== Phosphoinositide species in Mboat7 knockout versus heterozygous mouse cortex at embryonic day 12.5 ==

Cortices from global Mboat7 knockout mouse embryos and heterozygous littermates were compared at embryonic day 12.5. Mboat7 (LPLAT11) is the acyltransferase that puts arachidonic acid onto phosphatidylinositol. This is roughly when radial glial cells in the knockout begin to show a rounded Golgi apparatus. PI4P (listed as PIP) and PI(4,5)P2 (listed as PIP2) species were measured per cortex by supercritical fluid chromatography with tandem mass spectrometry.

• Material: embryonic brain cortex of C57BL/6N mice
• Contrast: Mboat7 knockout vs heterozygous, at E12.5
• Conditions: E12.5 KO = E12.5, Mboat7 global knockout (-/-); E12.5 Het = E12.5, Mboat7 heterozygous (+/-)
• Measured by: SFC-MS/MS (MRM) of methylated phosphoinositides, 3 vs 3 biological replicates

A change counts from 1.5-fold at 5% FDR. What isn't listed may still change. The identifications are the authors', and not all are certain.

Of 35 compounds compared, 24 were higher and 8 lower in “E12.5 KO” than in “E12.5 Het”.

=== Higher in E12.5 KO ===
molecule	fold_change	replicates_agreeing
PIP 34:2	8.9x	3/3
PIP 34:1	7.7x	3/3
PIP2 32:1	7.4x	3/3
PIP 34:0	7.3x	3/3
PIP2 34:2	6.4x	3/3
PIP 40:7	6.2x	3/3
PIP2 40:7	6x	3/3
PIP2 34:1	5.4x	3/3
PIP 36:2	5.3x	3/3
PIP 36:1	5x	3/3
PIP2 34:0	4.6x	3/3
PIP2 40:6	4.3x	3/3
PIP 40:6	4.2x	3/3
PIP2 36:1	3.6x	3/3
PIP2 38:6	3.6x	3/3
PIP2 36:2	3.6x	3/3
PIP 40:4	3x	3/3
PIP 38:6	2.9x	3/3
PIP2 40:4	2.8x	3/3
PIP 40:5	2.7x	3/3
PIP2 40:5	2.6x	3/3
PIP 40:3	2.5x	3/3
PIP2 40:3	2.3x	3/3
PIP 36:3	1.8x	3/3

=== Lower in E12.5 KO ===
molecule	fold_change	replicates_agreeing
PIP2 38:3	3.2x	3/3
PIP2 38:4	3x	3/3
PIP 38:4	2.8x	3/3
PIP2 38:5	2.8x	3/3
PIP 38:3	2.6x	3/3
PIP 38:5	2.5x	3/3
PIP2 38:2	2.2x	3/3
PIP 38:2	1.6x	3/3

Without Mboat7, the arachidonoyl 38:3, 38:4 and 38:5 forms of both PI4P and PI(4,5)P2 are depleted. They are replaced by species with saturated or monounsaturated chains, such as 34:2 and 34:1, and by docosahexaenoate-type species such as 40:6 and 40:7. PI(4,5)P2-synthesizing kinases prefer arachidonoyl substrates, which offers one explanation for why this compositional shift can lower PI(4,5)P2.